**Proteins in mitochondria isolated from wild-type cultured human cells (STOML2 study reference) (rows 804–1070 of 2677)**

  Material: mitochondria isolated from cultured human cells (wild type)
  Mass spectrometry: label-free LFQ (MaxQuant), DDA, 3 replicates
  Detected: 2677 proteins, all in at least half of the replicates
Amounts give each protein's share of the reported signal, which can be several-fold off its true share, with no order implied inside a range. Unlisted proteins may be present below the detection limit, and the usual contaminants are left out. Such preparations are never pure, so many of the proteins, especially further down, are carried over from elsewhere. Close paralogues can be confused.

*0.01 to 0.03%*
  ABCE1
  ABCF1
  ACOT13
  ACSL1
  ACTR3
  ADAR
  ADD1
  AHCY
  AHSA1
  ANKLE2
  AP2A2
  ATIC
  ATP13A1
  ATP6V1A
  ATP6V1B2
  BCL2L13
  CACYBP
  CAD
  CAND1
  CAP1
  CAPZA1
  CAPZB
  CAV1/CAV3
  CCDC51
  CD59
  CHP1
  CISD2
  CKAP5
  CLCC1
  CMC2
  CNBP
  CNN3
  COA1
  COLGALT1
  COQ8B
  COQ9
  CORO7/PAM16
  COX15
  CPD
  CREG1
  CROCC
  CTSC
  CTSL
  CTSZ
  CYB5A
  DAD1
  DDX6
  DHCR7
  DNAJB11
  DNAJC19
  DNAJC9
  DTYMK
  DYNC1I2
  DYNC1LI1
  ECSIT
  EDC4
  EFTUD2
  EIF2S2
  EIF2S3/EIF2S3B
  EIF3B
  EIF3CL/EIF3C
  EIF4A3
  EPHA2
  ERH
  ETF1
  FAHD1
  FAHD2A/FAHD2B
  FAM136A
  FAM3C
  FASTKD2
  FASTKD5
  FHL1
  FKBP10
  FSCN1
  GARS1
  GART
  GHITM
  GLG1
  GNA13
  GNG12
  GPT2
  GPX1
  HAGH
  HDAC2
  HDHD3
  HEBP1
  HINT1
  HIP1
  HNRNPUL2
  HSPA4
  IBA57
  ILVBL
  IPO4
  ISCU
  KARS1
  KIF11
  KPNA2
  KRAS
  LAMC1
  LAMTOR5
  LEMD2
  LIMA1
  LRPAP1
  LSM14A
  LSS
  LYPLA1
  MACROH2A2
  MAPRE1
  MCU
  MFF
  MFN2
  MGME1
  MICU1
  MICU2
  MLEC
  MPC2
  MPP7
  MRPL1
  MRPL14
  MRPL19
  MRPL2
  MRPL23
  MRPL24
  MRPL27
  MRPL3
  MRPL4
  MRPL41
  MRPL42
  MRPL44
  MRPL47
  MRPL48
  MRPL50
  MRPS14
  MRPS15
  MRPS17
  MRPS26
  MRPS28
  MRRF
  MT-ATP6
  MTX3
  MYBBP1A
  MYO6
  NARS2
  NAXE
  NCLN
  NDUFA2
  NDUFA3
  NDUFAF1
  NDUFAF7
  NDUFB11
  NDUFB4
  NDUFB5
  NDUFB6
  NDUFB7
  NDUFB8
  NFU1
  NLN
  NPC1
  NPEPPS/NPEPPSL1
  NPTN
  NSDHL
  NSUN2
  NUCB2
  NUP214
  NUP98
  OCLN
  PABPC4
  PACSIN2
  PACSIN3
  PAICS
  PCCA
  PCCB
  PDLIM1
  PFKP
  PICALM
  PLEC
  PLOD3
  PPOX
  PPT1
  PRCP
  PTPRF
  QARS1
  RAB14
  RAB1B/RAB1C
  RAB21
  RAB8A
  RAE1
  RAI14
  RANBP1
  RARS1
  RBBP4
  RBM14
  RBM8A
  RDH13
  RNASET2
  RPL27
  RPL28
  RPL30
  RPL32
  RPL35A
  RPL36
  RPS11
  RPS13
  RPS14
  RPS15A
  RPS17
  RPS20
  RPS21
  RPS28
  RPS5
  RPS9
  RUVBL2
  SAFB
  SCARB2
  SEC61B
  SEC62
  SET/SETSIP
  SF3B2
  SLC25A19
  SLC25A22
  SLC2A1
  SLC35A4
  SLC38A2
  SMARCC1
  SPCS2
  SRSF10
  STK26
  STUB1
  STX12
  STX4
  SUMO1/SUMO1P1
  SUPT16H
  SURF4
  TAMM41
  TARDBP
  TARS1
  TBCA
  TBL2
  TCERG1
  THNSL1
  TICAM2/TMED7
  TIMM17B
  TIMM29
  TJP1
  TMED10
  TMED2
  TMED4
  TMED9
  TMEM205
  TMTC3
  TOMM7
  TPM3
  TPM4/TPM2
  TRIAP1
  TSPAN3
  TXNDC12
  U2AF1/U2AF1L4
  UBE2M
  UQCC1
  UQCC2
  UQCC6
  USP9X
  VAMP2/VAMP3
  VAMP8
  VAT1
  XPNPEP3
  YWHAG